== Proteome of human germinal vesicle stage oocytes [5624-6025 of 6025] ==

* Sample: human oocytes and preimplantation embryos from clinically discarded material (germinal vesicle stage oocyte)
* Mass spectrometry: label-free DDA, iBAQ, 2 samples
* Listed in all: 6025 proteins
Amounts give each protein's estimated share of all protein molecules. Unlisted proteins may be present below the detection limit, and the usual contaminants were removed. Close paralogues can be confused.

rank	gene	accession	abundance (ppm)	found_in
5624	ENGASE	Q8NFI3	0.36	1/2
5625	TRMT6	Q9UJA5	0.36	1/2
5626	KDM5A	P29375	0.36	2/2
5627	PUF60	Q9UHX1	0.36	1/2
5628	ASAP3	Q8TDY4	0.36	1/2
5629	PACS1	Q6VY07	0.35	1/2
5630	FANCA	O15360	0.35	1/2
5631	CCNJL	Q8IV13	0.35	1/2
5632	KLHL17	Q6TDP4	0.35	1/2
5633	SLC12A9	Q9BXP2	0.35	1/2
5634	FASTKD5	Q7L8L6	0.35	1/2
5635	PPP1R12A	O14974	0.35	2/2
5636	KANSL1	Q7Z3B3	0.35	1/2
5637	CTNNAL1	Q9UBT7	0.35	1/2
5638	DPP9	Q86TI2	0.35	1/2
5639	LRP4	O75096	0.34	1/2
5640	SHANK2	Q9UPX8	0.34	2/2
5641	CPAP	Q9HC77	0.34	1/2
5642	QKI	Q96PU8	0.34	1/2
5643	GALNT10	Q86SR1	0.34	2/2
5644	CHPF	Q8IZ52	0.34	1/2
5645	GNAO1	P09471	0.34	1/2
5646	MAP3K5	Q99683	0.34	1/2
5647	BORA	Q6PGQ7	0.34	1/2
5648	ZBED1	O96006	0.34	1/2
5649	HAUS8	Q9BT25	0.34	1/2
5650	AFG2B	Q9BVQ7	0.34	2/2
5651	GOLGA6D/GOLGA6C/GOLGA6A/…	P0CG33	0.34	1/2
5652	TC2N	Q8N9U0	0.34	1/2
5653	LARGE1	O95461	0.34	1/2
5654	TBC1D2B	Q9UPU7	0.34	1/2
5655	GPATCH4	Q5T3I0	0.33	1/2
5656	FRYL	O94915	0.33	2/2
5657	ICE1	Q9Y2F5	0.33	2/2
5658	BLTP1	Q2LD37	0.33	1/2
5659	TTC4	O95801	0.33	1/2
5660	MLH3	Q9UHC1	0.33	1/2
5661	CNTLN	Q9NXG0	0.33	1/2
5662	ARHGAP5	Q13017	0.33	1/2
5663	EGFR	P00533	0.33	1/2
5664	ZNF226	Q9NYT6	0.33	1/2
5665	ADGRG2	Q8IZP9	0.33	1/2
5666	NARF	Q9UHQ1	0.33	1/2
5667	CPSF6	Q16630	0.33	1/2
5668	SETX	Q7Z333	0.33	1/2
5669	FUT9	Q9Y231	0.32	1/2
5670	ZNF780B	Q9Y6R6	0.32	1/2
5671	RABEP2	Q9H5N1	0.32	1/2
5672	NPC1	O15118	0.32	1/2
5673	TBC1D25	Q3MII6	0.32	1/2
5674	PHKG2	P15735	0.32	1/2
5675	FNIP1	Q8TF40	0.32	1/2
5676	GTF3A	Q92664	0.32	1/2
5677	ANKS6	Q68DC2	0.32	1/2
5678	MARK3	P27448	0.32	1/2
5679	DAPK2	Q9UIK4	0.32	1/2
5680	ARHGAP21	Q5T5U3	0.32	2/2
5681	CORO7	P57737	0.32	1/2
5682	EIF2D	P41214	0.32	1/2
5683	ZNF235	Q14590	0.31	1/2
5684	FAM83G	A6ND36	0.31	1/2
5685	PKN1	Q16512	0.31	1/2
5686	CLASP2	O75122	0.31	2/2
5687	CHPF2	Q9P2E5	0.31	1/2
5688	TUBD1	Q9UJT1	0.31	1/2
5689	ZNF281	Q9Y2X9	0.31	1/2
5690	N4BP2	Q86UW6	0.3	1/2
5691	ALDH1L2	Q3SY69	0.3	1/2
5692	MYH11	P35749	0.3	2/2
5693	ITFG1	Q8TB96	0.3	1/2
5694	ANKIB1	Q9P2G1	0.3	1/2
5695	MGAT5	Q09328	0.3	1/2
5696	ATXN2	Q99700	0.3	2/2
5697	IFT122	Q9HBG6	0.3	1/2
5698	ZBTB1	Q9Y2K1	0.3	1/2
5699	VGF	O15240	0.3	1/2
5700	TAF1/TAF1L	P21675	0.3	2/2
5701	ENOSF1	Q7L5Y1	0.29	1/2
5702	CEP170	Q5SW79	0.29	2/2
5703	SHROOM3	Q8TF72	0.29	2/2
5704	SMARCAL1	Q9NZC9	0.29	1/2
5705	SPTLC2	O15270	0.29	2/2
5706	CHD2	O14647	0.29	1/2
5707	NOC4L	Q9BVI4	0.29	1/2
5708	DNMBP	Q6XZF7	0.29	1/2
5709	FHOD1	Q9Y613	0.29	1/2
5710	SMPD4	Q9NXE4	0.29	1/2
5711	ANK1	P16157	0.29	1/2
5712	SLTM	Q9NWH9	0.29	1/2
5713	PAQR8	Q8TEZ7	0.29	1/2
5714	E4F1	Q66K89	0.29	1/2
5715	HELZ2	Q9BYK8	0.28	1/2
5716	FYCO1	Q9BQS8	0.28	2/2
5717	OSGEP	Q9NPF4	0.28	1/2
5718	REPIN1	Q9BWE0	0.28	1/2
5719	RFWD3	Q6PCD5	0.28	1/2
5720	GGA1	Q9UJY5	0.28	1/2
5721	BMS1	Q14692	0.28	1/2
5722	IFT88	Q13099	0.28	1/2
5723	ADAR	P55265	0.28	2/2
5724	ASXL2	Q76L83	0.28	1/2
5725	STAT3	P40763	0.28	1/2
5726	DAG1	Q14118	0.28	1/2
5727	CAPN15	O75808	0.28	1/2
5728	ELOA	Q14241	0.28	1/2
5729	DSG2	Q14126	0.28	1/2
5730	RAD54B	Q9Y620	0.28	1/2
5731	PDS5A	Q29RF7	0.28	1/2
5732	IL13RA1	P78552	0.28	1/2
5733	HEATR5B	Q9P2D3	0.28	2/2
5734	BLM	P54132	0.28	1/2
5735	FARP2	O94887	0.28	1/2
5736	FGFR1OP2	Q9NVK5	0.27	1/2
5737	FBXO11	Q86XK2	0.27	1/2
5738	ZFTA	C9JLR9	0.27	1/2
5739	MTMR7	Q9Y216	0.27	1/2
5740	SMARCD2	Q92925	0.27	1/2
5741	GTF2E1	P29083	0.27	1/2
5742	RIOK1	Q9BRS2	0.27	1/2
5743	EMILIN3	Q9NT22	0.27	1/2
5744	SON	P18583	0.26	2/2
5745	TRIM27	P14373	0.26	1/2
5746	C5orf34	Q96MH7	0.26	1/2
5747	TRPC4AP	Q8TEL6	0.26	1/2
5748	TNRC6B	Q9UPQ9	0.26	1/2
5749	ZXDC	Q2QGD7	0.26	1/2
5750	PTK7	Q13308	0.26	1/2
5751	DHX38	Q92620	0.26	1/2
5752	FHIP2A	Q5W0V3	0.26	2/2
5753	TPX2	Q9ULW0	0.26	1/2
5754	NBR1	Q14596	0.26	1/2
5755	PTCD1	O75127	0.26	1/2
5756	PHF12	Q96QT6	0.26	1/2
5757	UBE4A	Q14139	0.26	1/2
5758	CASZ1	Q86V15	0.26	1/2
5759	OBSL1	O75147	0.26	1/2
5760	SNX24	Q9Y343	0.25	1/2
5761	KDM5B	Q9UGL1	0.25	1/2
5762	TMEM201	Q5SNT2	0.25	1/2
5763	ZBTB17	Q13105	0.25	1/2
5764	BRCA2	P51587	0.25	2/2
5765	ZNF777	Q9ULD5	0.25	1/2
5766	SLC25A25	Q6KCM7	0.25	1/2
5767	APEX2	Q9UBZ4	0.25	1/2
5768	RNF113A	O15541	0.25	1/2
5769	PALM	O75781	0.25	1/2
5770	UBXN7	O94888	0.25	1/2
5771	SORL1	Q92673	0.25	1/2
5772	USP46	P62068	0.25	1/2
5773	MAGI3	Q5TCQ9	0.25	1/2
5774	GTF3C3	Q9Y5Q9	0.25	1/2
5775	FADS1	O60427	0.25	1/2
5776	RRP12	Q5JTH9	0.25	1/2
5777	SCAF11	Q99590	0.25	1/2
5778	FRG1	Q14331	0.25	1/2
5779	USP54	Q70EL1	0.25	1/2
5780	ALKBH8	Q96BT7	0.25	1/2
5781	RPGR	Q92834	0.25	1/2
5782	TOR1B	O14657	0.25	1/2
5783	LENG9	Q96B70	0.24	1/2
5784	TAF3	Q5VWG9	0.24	1/2
5785	ZNF14	P17017	0.24	1/2
5786	AHNAK2	Q8IVF2	0.24	2/2
5787	KIF17	Q9P2E2	0.24	1/2
5788	RGPD5	Q99666	0.24	1/2
5789	PTPRJ	Q12913	0.24	1/2
5790	ACOT11	Q8WXI4	0.24	1/2
5791	AASDH	Q4L235	0.24	2/2
5792	TRIM45	Q9H8W5	0.24	1/2
5793	MTSS2	Q765P7	0.24	1/2
5794	ZBTB39	O15060	0.24	1/2
5795	HEATR6	Q6AI08	0.24	2/2
5796	TNS2	Q63HR2	0.24	1/2
5797	PLBD2	Q8NHP8	0.24	1/2
5798	PI4KB	Q9UBF8	0.24	1/2
5799	ATP7B	P35670	0.24	1/2
5800	RIF1	Q5UIP0	0.24	1/2
5801	ZMYND11	Q15326	0.24	1/2
5802	PDSS2	Q86YH6	0.24	1/2
5803	TBK1	Q9UHD2	0.24	1/2
5804	PIK3CA	P42336	0.23	1/2
5805	TMTC4	Q5T4D3	0.23	1/2
5806	TSEN2	Q8NCE0	0.23	1/2
5807	EED	O75530	0.23	1/2
5808	ZNF202	O95125	0.23	1/2
5809	LRP5	O75197	0.23	1/2
5810	ARHGEF11	O15085	0.23	1/2
5811	JADE1	Q6IE81	0.23	1/2
5812	EPS8L1	Q8TE68	0.23	1/2
5813	ARHGAP23	Q9P227	0.23	1/2
5814	CHST7	Q9NS84	0.23	1/2
5815	MAST3	O60307	0.23	1/2
5816	CPD	O75976	0.23	2/2
5817	ZMYM4	Q5VZL5	0.23	1/2
5818	MTIF2	P46199	0.23	1/2
5819	HDGFL2	Q7Z4V5	0.23	1/2
5820	TNFSF11	O14788	0.22	1/2
5821	KIF3B	O15066	0.22	1/2
5822	MANBA	O00462	0.22	1/2
5823	TIAM1	Q13009	0.22	1/2
5824	BRD2	P25440	0.22	1/2
5825	ANKHD1	Q8IWZ3	0.22	2/2
5826	PYGM	P11217	0.22	1/2
5827	BLTP2	Q14667	0.22	1/2
5828	NOTCH1	P46531	0.22	1/2
5829	LRRC8C	Q8TDW0	0.22	1/2
5830	WDR36	Q8NI36	0.22	1/2
5831	KAT14	Q9H8E8	0.21	1/2
5832	FANCD2	Q9BXW9	0.21	2/2
5833	RIPK1	Q13546	0.21	1/2
5834	BRAT1	Q6PJG6	0.21	1/2
5835	HMGCS1	Q01581	0.21	1/2
5836	CD46	P15529	0.21	1/2
5837	SH2D5	Q6ZV89	0.21	1/2
5838	LCP1	P13796	0.21	1/2
5839	MICAL2	O94851	0.21	1/2
5840	PI4K2A	Q9BTU6	0.21	1/2
5841	WDR7	Q9Y4E6	0.21	1/2
5842	GAS2L1	Q99501	0.21	1/2
5843	NIPBL	Q6KC79	0.21	2/2
5844	DHX35	Q9H5Z1	0.21	1/2
5845	TNK2	Q07912	0.21	1/2
5846	IKZF4	Q9H2S9	0.21	1/2
5847	ZDHHC5	Q9C0B5	0.21	1/2
5848	MYO9A	B2RTY4	0.21	1/2
5849	CDK11A	Q9UQ88	0.21	1/2
5850	ADGRV1	Q8WXG9	0.21	1/2
5851	CPNE2	Q96FN4	0.2	1/2
5852	SMG6	Q86US8	0.2	1/2
5853	TRAPPC14	Q8WVR3	0.2	1/2
5854	RANBP6	O60518	0.2	1/2
5855	FAM184A	Q8NB25	0.2	1/2
5856	ACVR2B	Q13705	0.2	1/2
5857	TOPORS	Q9NS56	0.2	1/2
5858	INTS1	Q8N201	0.2	1/2
5859	ITGA1	P56199	0.2	1/2
5860	RRAS2	P62070	0.2	1/2
5861	MCM8	Q9UJA3	0.2	1/2
5862	MEPCE	Q7L2J0	0.2	1/2
5863	EXOC6B	Q9Y2D4	0.2	1/2
5864	WDR3	Q9UNX4	0.2	1/2
5865	PLD1	Q13393	0.2	1/2
5866	DLG4	P78352	0.2	1/2
5867	ZSWIM3	Q96MP5	0.2	1/2
5868	IPO13	O94829	0.19	1/2
5869	NMT2	O60551	0.19	1/2
5870	ATP9B	O43861	0.19	1/2
5871	PLEKHG4	Q58EX7	0.19	1/2
5872	NELL2	Q99435	0.19	1/2
5873	KIF1C	O43896	0.19	1/2
5874	GAS7	O60861	0.19	1/2
5875	SH3D19	Q5HYK7	0.19	2/2
5876	MAP1B	P46821	0.19	2/2
5877	SIMC1	Q8NDZ2	0.19	1/2
5878	PAN2	Q504Q3	0.19	2/2
5879	DGKQ	P52824	0.19	1/2
5880	WIZ	O95785	0.19	1/2
5881	RBBP8	Q99708	0.19	1/2
5882	ITGB4	P16144	0.19	1/2
5883	C3	P01024	0.19	1/2
5884	SIPA1L2	Q9P2F8	0.19	1/2
5885	DENND5B	Q6ZUT9	0.19	1/2
5886	PRKCG	P05129	0.19	1/2
5887	NOB1	Q9ULX3	0.19	1/2
5888	SKI	P12755	0.18	1/2
5889	KIF21B	O75037	0.18	1/2
5890	PITPNM1	O00562	0.18	1/2
5891	KIAA1549	Q9HCM3	0.18	1/2
5892	PPP6R2	O75170	0.18	1/2
5893	GATAD2B	Q8WXI9	0.18	1/2
5894	ERCC4	Q92889	0.18	1/2
5895	TRIM9	Q9C026	0.18	1/2
5896	PIDD1	Q9HB75	0.18	1/2
5897	NPAT	Q14207	0.18	2/2
5898	NFAT5	O94916	0.18	1/2
5899	FOXK1	P85037	0.18	1/2
5900	MID1	O15344	0.18	1/2
5901	DOCK2	Q92608	0.18	2/2
5902	KMT2C	Q8NEZ4	0.18	2/2
5903	TRANK1	O15050	0.17	2/2
5904	TRAF3IP1	Q8TDR0	0.17	1/2
5905	KIF16B	Q96L93	0.17	1/2
5906	ZNF709	Q8N972	0.17	1/2
5907	ANLN	Q9NQW6	0.17	1/2
5908	TRIM56	Q9BRZ2	0.17	1/2
5909	NKRF	O15226	0.17	1/2
5910	WASHC2A	Q641Q2	0.17	1/2
5911	NRXN1	Q9ULB1	0.17	1/2
5912	BTN2A1/BTN2A2	Q7KYR7	0.17	1/2
5913	RNF216	Q9NWF9	0.17	1/2
5914	AGA	P20933	0.17	1/2
5915	SMARCA2	P51531	0.16	1/2
5916	P4HA2	O15460	0.16	1/2
5917	ANPEP	P15144	0.16	1/2
5918	DICER1	Q9UPY3	0.16	1/2
5919	CEP192	Q8TEP8	0.16	1/2
5920	ATF6	P18850	0.16	1/2
5921	KAT7	O95251	0.16	1/2
5922	NUP160	Q12769	0.16	1/2
5923	LCLAT1	Q6UWP7	0.16	1/2
5924	CDKAL1	Q5VV42	0.16	1/2
5925	KATNB1	Q9BVA0	0.15	1/2
5926	MAN2B2	Q9Y2E5	0.15	1/2
5927	INVS	Q9Y283	0.15	1/2
5928	POGZ	Q7Z3K3	0.15	1/2
5929	RALGAPA1	Q6GYQ0	0.15	1/2
5930	ZDBF2	Q9HCK1	0.15	1/2
5931	CBLB	Q13191	0.15	1/2
5932	ATRX	P46100	0.15	2/2
5933	CPT1A	P50416	0.15	1/2
5934	DSE	Q9UL01	0.15	1/2
5935	CDC42BPA	Q5VT25	0.15	1/2
5936	HIP1	O00291	0.15	1/2
5937	ANO6	Q4KMQ2	0.14	1/2
5938	HACE1	Q8IYU2	0.14	1/2
5939	FAM193A	P78312	0.14	1/2
5940	PTPRD	P23468	0.14	1/2
5941	PTPN4	P29074	0.14	1/2
5942	USP19	O94966	0.14	1/2
5943	SMG1	Q96Q15	0.14	2/2
5944	ZFYVE1	Q9HBF4	0.14	1/2
5945	JAM3	Q9BX67	0.14	1/2
5946	CILP2	Q8IUL8	0.14	1/2
5947	DDX10	Q13206	0.14	1/2
5948	MAPK8IP1	Q9UQF2	0.14	1/2
5949	PPFIA3	O75145	0.14	1/2
5950	ZC3H4	Q9UPT8	0.14	1/2
5951	KDR	P35968	0.14	1/2
5952	CRB2	Q5IJ48	0.14	1/2
5953	EFR3A	Q14156	0.14	1/2
5954	IQCA1	Q86XH1	0.14	1/2
5955	MEIOC	A2RUB1	0.13	1/2
5956	FBN3	Q75N90	0.13	1/2
5957	COBLL1	Q53SF7	0.13	1/2
5958	RBM19	Q9Y4C8	0.13	1/2
5959	RPGRIP1L	Q68CZ1	0.13	1/2
5960	TTF1	Q15361	0.13	1/2
5961	HMGCR	P04035	0.13	1/2
5962	POLRMT	O00411	0.13	1/2
5963	TCF12	Q99081	0.12	1/2
5964	HMCN1	Q96RW7	0.12	2/2
5965	PYGL	P06737	0.12	1/2
5966	NFKB1	P19838	0.12	1/2
5967	IKBKE	Q14164	0.12	1/2
5968	BUB1	O43683	0.12	1/2
5969	ZNF611	Q8N823	0.12	1/2
5970	FAN1	Q9Y2M0	0.12	1/2
5971	FHL1	Q13642	0.12	1/2
5972	LIMK2	P53671	0.12	1/2
5973	PLA2G6	O60733	0.12	1/2
5974	KNL1	Q8NG31	0.12	1/2
5975	MED12L	Q86YW9	0.11	1/2
5976	SLC12A7	Q9Y666	0.11	1/2
5977	MED14	O60244	0.11	1/2
5978	GPCPD1	Q9NPB8	0.11	1/2
5979	PBRM1	Q86U86	0.11	1/2
5980	VPS13D	Q5THJ4	0.11	2/2
5981	DHX8	Q14562	0.11	1/2
5982	CNTN1	Q12860	0.11	1/2
5983	AFAP1L2	Q8N4X5	0.11	1/2
5984	SMAD1	Q15797	0.11	1/2
5985	IFT81	Q8WYA0	0.11	1/2
5986	ZNF770	Q6IQ21	0.11	1/2
5987	RIN1	Q13671	0.11	1/2
5988	XPC	Q01831	0.11	1/2
5989	NINL	Q9Y2I6	0.1	1/2
5990	CCP110	O43303	0.1	1/2
5991	FBN1	P35555	0.1	1/2
5992	TUBGCP5	Q96RT8	0.093	1/2
5993	PRTG	Q2VWP7	0.092	1/2
5994	USP31	Q70CQ4	0.091	1/2
5995	ASAP1	Q9ULH1	0.091	1/2
5996	ZFC3H1	O60293	0.09	2/2
5997	PIGG	Q5H8A4	0.089	1/2
5998	ATP2A3	Q93084	0.089	1/2
5999	HDAC4	P56524	0.089	1/2
6000	KDM3A	Q9Y4C1	0.086	1/2
6001	LAMC3	Q9Y6N6	0.085	1/2
6002	LRRC8D	Q7L1W4	0.085	1/2
6003	SCN5A	Q14524	0.085	1/2
6004	TTC3	P53804	0.084	1/2
6005	DROSHA	Q9NRR4	0.082	1/2
6006	GEN1	Q17RS7	0.077	1/2
6007	NDST1	P52848	0.077	1/2
6008	RYR2	Q92736	0.077	1/2
6009	COL14A1	Q05707	0.075	1/2
6010	NRK	Q7Z2Y5	0.074	1/2
6011	DENND4C	Q5VZ89	0.073	1/2
6012	CDK12	Q9NYV4	0.069	1/2
6013	HELB	Q8NG08	0.068	1/2
6014	FAM120A	Q9NZB2	0.064	1/2
6015	SNX25	Q9H3E2	0.061	1/2
6016	APC	P25054	0.052	1/2
6017	PRUNE2	Q8WUY3	0.051	1/2
6018	PTPRK	Q15262	0.051	1/2
6019	ZBED4	O75132	0.051	1/2
6020	TTN	Q8WZ42	0.048	2/2
6021	BCR	P11274	0.045	1/2
6022	TNRC6A	Q8NDV7	0.042	1/2
6023	LAMA5	O15230	0.041	1/2
6024	FRY	Q5TBA9	0.041	1/2
6025	SPEG	Q15772	0.027	1/2